**Mouse blood plasma metabolites after 11 Gy gamma irradiation in iron-loaded animals**

This comparison looks at the highest radiation dose in a study combining transfusion-like iron overload with total-body gamma irradiation. Mice received intravenous iron dextran over two weeks and then 11 Gy from a caesium-137 source, given as two fractions three hours apart. Their plasma, taken four days later, is compared with plasma from iron-loaded mice that were not irradiated.

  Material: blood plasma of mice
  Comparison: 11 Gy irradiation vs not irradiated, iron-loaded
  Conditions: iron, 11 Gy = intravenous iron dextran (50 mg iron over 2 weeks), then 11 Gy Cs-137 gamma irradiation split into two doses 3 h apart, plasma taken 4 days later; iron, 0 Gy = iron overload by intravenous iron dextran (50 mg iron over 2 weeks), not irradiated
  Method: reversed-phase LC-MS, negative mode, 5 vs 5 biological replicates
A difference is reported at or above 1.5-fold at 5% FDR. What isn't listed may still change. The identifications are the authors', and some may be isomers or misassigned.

Of 78 compounds compared, 3 were higher and 5 lower in “iron, 11 Gy” than in “iron, 0 Gy”.

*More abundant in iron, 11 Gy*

| molecule | factor | consistent replicates |
| --- | --- | --- |
| Ascorbic acid | 3.5-fold | 5/5 |
| Phosphocreatine | 1.8-fold | 5/5 |
| N-Glycolylneuraminic acid | 1.7-fold | 5/5 |

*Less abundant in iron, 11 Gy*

| name | factor | consistent replicates |
| --- | --- | --- |
| 6-Hydroxykynurenic acid | 6.4-fold | 5/5 |
| CMP | 4.9-fold | 5/5 |
| Uric acid | 2.7-fold | 5/5 |
| cIMP | 2.3-fold | 5/5 |
| Stearidonic acid | 2-fold | 5/5 |

Ascorbate rises most strongly; unlike humans, mice make their own vitamin C in the liver. Purine and nucleotide metabolites such as uric acid, cIMP and CMP fall, as does the tryptophan-pathway product 6-hydroxykynurenic acid. Phosphocreatine, a normally intracellular compound, is higher, which may point to release from damaged cells.